# Wipf2, WAS/WASL-interacting protein family member 2, Mus musculus [Q6PEV3]

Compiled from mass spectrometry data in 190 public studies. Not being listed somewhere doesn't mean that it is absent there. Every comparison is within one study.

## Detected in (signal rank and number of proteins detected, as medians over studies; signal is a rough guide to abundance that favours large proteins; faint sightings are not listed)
neocortex  #800 of 5100 (1 study)
mini-oocytes  #1200 of 6000 (1 study)
cortex  #850 of 2500 (3 studies, 440 to 1500)
glomeruli  #1800 of 9700 (1 study)
ventral tegmental area  #1300 of 3200 (1 study)
cerebral cortex  #2000 of 6500 (10 studies, middle half 1400 to 2800)
distal colon  #2100 of 6000 (1 study)
thalamus  #2500 of 8800 (1 study)
hypothalamus  #2200 of 6200 (6 studies, 950 to 2500)
ileum  #2200 of 6100 (1 study)
prefrontal cortex  #2100 of 5600 (4 studies, 1200 to 2200)
proximal colon  #2200 of 5900 (1 study)
cortical neurons  #2300 of 6500 (4 studies, 820 to 3600)
intestine  #2600 of 7800 (2 studies, 1900 to 3200)
pluripotent stem cells  #2500 of 7000 (1 study)
brain  #2400 of 5900 (29 studies, middle half 1800 to 2800)
hippocampus  #2500 of 5400 (22 studies, middle half 2000 to 2800)
hippocampal neurons  #3100 of 8000 (1 study)
corpus callosum  #2500 of 5100 (2 studies, 2200 to 2700)
midbrain  #2600 of 5100 (1 study)
striatum  #2800 of 6100 (6 studies, 2200 to 4300)
spermatogonia  #2800 of 5900 (2 studies, 2000 to 3600)
cerebellum  #3000 of 6600 (5 studies, 2400 to 3500)
olfactory bulb  #2200 of 3600 (1 study)
late 2-cell embryo  #2700 of 5200 (2 studies, 2200 to 3100)
spermatocytes  #3100 of 7000 (1 study)
B16 cells  #2800 of 5600 (1 study)
E0771 cells  #2900 of 6000 (1 study)
kidney glomerulus  #3600 of 8800 (1 study)
liver sinusoidal endothelial cells  #3100 of 6500 (1 study)
pancreatic cancer cells  #3200 of 7100 (1 study)
kidney  #3100 of 6400 (4 studies, 2400 to 4100)
lung fibroblasts  #3300 of 7100 (1 study)
liver  #3100 of 6500 (10 studies, middle half 2500 to 4100)
primary neurons  #3700 of 9200 (1 study)
large intestine  #3300 of 7300 (1 study)
Pfa1 cells  #2500 of 4100 (1 study)
glomerulus  #3100 of 6300 (3 studies, 1900 to 3700)
hepatoma cells  #3700 of 8600 (1 study)
small intestine  #2900 of 5200 (1 study)
intestinal crypts  #2600 of 4100 (1 study)
pancreatic islets  #3700 of 8400 (3 studies, 3300 to 3800)
MII oocytes  #2900 of 5200 (2 studies, 2600 to 3300)
colon  #3400 of 6800 (2 studies, 2300 to 4400)
frontal cortex  #3000 of 5400 (2 studies, 2400 to 3600)
neural retina  #3000 of 5300 (1 study)
B16-F10 cells  #3600 of 7400 (1 study)
hepatocytes  #3200 of 5800 (2 studies, 2300 to 4100)
late 1-cell embryo  #3100 of 5200 (2 studies, 2900 to 3300)
pancreatic epithelial cells  #3200 of 5400 (1 study)
Paneth cells (Mus musculus with Salmonella enterica)  #2900 of 4600 (1 study)
lung  #3600 of 6800 (6 studies, 2700 to 5300)
colon epithelial cells  #3800 of 7300 (2 studies, 2500 to 5100)
cultured hippocampal neurons  #3000 of 4400 (1 study)
sciatic nerve  #3300 of 5500 (2 studies, 2200 to 4400)
Paneth cells  #3100 of 4600 (1 study)
pancreatic cancer organoids  #3300 of 5100 (1 study)
MIN6 cells  #4300 of 8300 (1 study)
embryonic stem cells  #3800 of 6400 (9 studies, middle half 2200 to 4200)
mIMCD3 cells  #3600 of 5500 (1 study)
subcutaneous white adipose tissue  #3900 of 6100 (1 study)
gonadal adipose tissue  #4100 of 6400 (1 study)
retina  #3900 of 5900 (4 studies, 980 to 5000)
astrocytes  #4300 of 6800 (2 studies, 4000 to 4600)
pancreas  #4500 of 7400 (2 studies, 4500 to 4600)
ML-1 cells  #4400 of 7100 (1 study)
somites  #4600 of 7500 (1 study)
stomach  #4700 of 7700 (3 studies, 3200 to 4900)
kidney tubules  #4400 of 6600 (1 study)
posterior presomitic mesoderm  #4700 of 7400 (1 study)
anterior presomitic mesoderm  #4900 of 7500 (1 study)
podocytes  #4900 of 7400 (1 study)
muscle stem cells  #4700 of 6900 (1 study)
brain endothelial cells  #4900 of 7200 (1 study)
embryonic fibroblasts  #4800 of 6900 (5 studies, 3400 to 4900)
testis  #5500 of 8600 (1 study)
dorsal root ganglion  #5600 of 8800 (2 studies, 5200 to 6000)
Hepa 1-6 cells  #5400 of 7800 (1 study)

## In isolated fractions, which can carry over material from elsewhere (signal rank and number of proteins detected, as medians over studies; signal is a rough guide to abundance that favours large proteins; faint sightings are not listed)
hippocampus, synaptosomes  #900 of 5000 (1 study)
iKras PDAC cells, OOPS organic phase  #660 of 2600 (1 study)
cerebral cortex, synaptoneurosomes  #1400 of 8600 (1 study)
brain, synaptoneurosomes  #1300 of 4300 (1 study)

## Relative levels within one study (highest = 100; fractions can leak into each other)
blastocyst 100, 8-cell embryo 97, 4-cell embryo 94, morula 90, down to MII oocytes 43
brain 100, kidney 51, liver 47
brain 100, small intestine 38, stomach 34, kidney 33, down to bone marrow 12
fractions of neural stem cells: cytosol 100, whole 96, nucleus 46

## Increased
activated vs naive, in primary B cells from mouse lymph nodes: quantified only in Activated control (n=3)
4 weeks vs 1 week of age, in brain of C57BL/6J mice: 2.1× (n=9)
hepatocyte Tsc1 knockout vs wild type, in livers of adult female mice after 24 h fasting: 1.4× (n=4)
hepatocyte Tsc1 knockout with RagA GTP vs wild type, in livers of adult female mice after 24 h fasting: 1.3× (n=4)
Ndufs4 knockout vs non-targeting control, in allograft tumors of mouse melanoma cells grown in C57BL/6 mice: 1.7× (n=4)
4F mini-oocytes (day 21) vs in vivo fully grown oocytes, in oocyte-like cells (mini-oocytes) induced in culture from mouse embryonic stem cells vs fully grown oocytes collected from ovaries of mice: 16× (n=3)
8F mini-oocytes (day 21) vs in vivo fully grown oocytes, in oocyte-like cells (mini-oocytes) induced in culture from mouse embryonic stem cells vs fully grown oocytes collected from ovaries of mice: 10× (n=3)
round spermatids vs late diplotene spermatocytes, in sorted male germ cells from mouse testis: 1.8× (n=3)
14-week-old vs 4-week-old females, in sciatic nerve of C57BL/6J mice: 1.9× (n=3)

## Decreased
wild-type C. rodentium-attached cells (6 dpi) vs uninfected, in EpCAM+ colonic epithelial cells sorted from distal colon of C57BL/6 mice: 1.7× (n=3)
CRM12 C. rodentium-attached cells (6 dpi) vs uninfected, in EpCAM+ colonic epithelial cells sorted from distal colon of C57BL/6 mice: 2× (n=3)
CYLD-deficient vs wild-type, day 3 of reprogramming, in mouse embryonic fibroblasts and early iPSC colonies during reprogramming with Yamanaka factors: quantified only in WT day 3 (n=3)
CYLD-deficient vs wild-type, day 4 of reprogramming, in mouse embryonic fibroblasts and early iPSC colonies during reprogramming with Yamanaka factors: quantified only in WT day 4 (n=3)
32 °C vs 37 °C, both in 350 mOsm/l medium, in quiescent primary lung fibroblasts from mice, grown to confluence in culture: 1.4× (n=2)
IgE and IL-33 vs untreated, in cultured primary mouse mast cells: 2.7× (n=4)
low arginine vs normal arginine medium, both with DMSO, in mouse MBEC4 brain microvascular endothelial cells: 1.7× (n=3)
low arginine vs normal arginine medium, both with GCN2iB, in mouse MBEC4 brain microvascular endothelial cells: 1.5× (n=3)
postnatal day 15 vs day 10, in oocytes isolated from mouse ovaries: 2.4× (n=6)
beta-cell Vps41 knockout vs floxed control, in pancreatic islets of female mice: 1.5× (n=3)
24 h 2D culture of primary hepatocytes vs whole liver, in primary hepatocytes isolated from liver of adult male C57BL/6NTac mice and 2D-cultured vs liver of adult male C57BL/6NTac mice: 4× (n=8)
treated vs untreated, in proximal colon of mice: 1.6× (n=8)
zygotene vs leptotene spermatocytes, in sorted male germ cells from mouse testis: 1.7× (n=3)

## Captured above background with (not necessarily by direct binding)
astrocyte TurboID pull-down vs tdTomato control pull-down, both PBS-injected, in streptavidin pull-downs of biotinylated proteins from cortex of adult mice with astrocyte-specific AAV expression: 2.5× (n=3)
BIN1 isoform 1-TurboID vs cytosolic TurboID proximity labeling, in streptavidin pull-downs of TurboID-biotinylated proteins from hippocampus-cortex of adult C57BL/6J mice expressing TurboID in neurons after 5 days of biotin in drinking water: 2.8× (n=9)
GFP-N-WASP pull-down vs GFP alone, both unstimulated for 15 min, in GFP-Trap pull-downs from N-WASP CRISPR knockout mouse KPC pancreatic cancer cells stably expressing GFP or GFP-N-WASP: 120× (n=3)
GFP-N-WASP pull-down vs GFP alone, both unstimulated for 60 min, in GFP-Trap pull-downs from N-WASP CRISPR knockout mouse KPC pancreatic cancer cells stably expressing GFP or GFP-N-WASP: 160× (n=3)
GFP-N-WASP pull-down vs GFP alone, both stimulated with LPA for 15 min, in GFP-Trap pull-downs from N-WASP CRISPR knockout mouse KPC pancreatic cancer cells stably expressing GFP or GFP-N-WASP: 140× (n=3)
GFP-N-WASP pull-down vs GFP alone, both stimulated with LPA for 60 min, in GFP-Trap pull-downs from N-WASP CRISPR knockout mouse KPC pancreatic cancer cells stably expressing GFP or GFP-N-WASP: 120× (n=3)
APEX2 labeling vs APEX2-negative control, in streptavidin pull-downs from medial forebrain bundle of adult mice with APEX2 expressed in dopaminergic neurons: quantified only in MFB APEX2 (n=4)
APEX2 labeling vs APEX2-negative control, in streptavidin pull-downs from striatum of adult mice with APEX2 expressed in dopaminergic neurons: quantified only in Str APEX2 (n=4)
APEX2 labeling vs APEX2-negative control, in streptavidin pull-downs from ventral midbrain of adult mice with APEX2 expressed in dopaminergic neurons: quantified only in VM APEX2 (n=4)

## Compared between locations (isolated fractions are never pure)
dorsal spinal cord vs dorsal root ganglia, in Mus musculus: 2× higher (n=6)
kidney vs brain, in Mus musculus: 2× lower (n=2)
kidney vs liver, ZT4, in Mus musculus nuclear extract: 2.7× higher (n=3)
liver vs brain, in Mus musculus: 2.1× lower (n=2)
nucleus vs whole cell input, in mouse neural stem cells: 2× lower (n=4)
nucleus vs cytosol, in mouse neural stem cells: 2.1× lower (n=4)

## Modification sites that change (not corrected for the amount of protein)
S155 phosphorylation (Q6PEV3): P301S (PS19) tauopathy model vs wild type, in brain (anterior left hemisphere) of mice: 2× higher (n=4)
S155 phosphorylation (Q6PEV3): 450 mOsm/l medium vs 350 mOsm/l control, both at 37 °C, in quiescent primary lung fibroblasts from mice, grown to confluence in culture: 1.6× higher (n=2)
S235 phosphorylation (Q6PEV3): insulin (100 nM, 10 min) vs no insulin, in dexamethasone-treated cells, in mouse 3T3-L1 adipocytes differentiated in culture: 1.6× higher (n=4)
S235 phosphorylation (Q6PEV3): 32 °C vs 37 °C, both in 350 mOsm/l medium, in quiescent primary lung fibroblasts from mice, grown to confluence in culture: 1.7× lower (n=2)
S267 phosphorylation (Q6PEV3): insulin (100 nM, 10 min) vs no insulin, in control cells, in mouse 3T3-L1 adipocytes differentiated in culture: quantified only in control insulin (n=6)
S267 phosphorylation (Q6PEV3): insulin (100 nM, 10 min) vs no insulin, in MPQ-treated cells, in mouse 3T3-L1 adipocytes differentiated in culture: 15× higher (n=4)
S267 phosphorylation (Q6PEV3): HBSS starvation (1 h) vs fed DMEM, in ULK1-re-expressing cells, in ULK1/ULK2 double knockout mouse embryonic fibroblasts: 1.6× lower (n=5)
T269 phosphorylation (Q6PEV3): TNF vs untreated, both insulin-stimulated, in mouse 3T3-L1 adipocytes differentiated in culture: 13× higher (n=4)
T269 phosphorylation (Q6PEV3): antimycin A vs untreated, both insulin-stimulated, in mouse 3T3-L1 adipocytes differentiated in culture: 15× higher (n=4)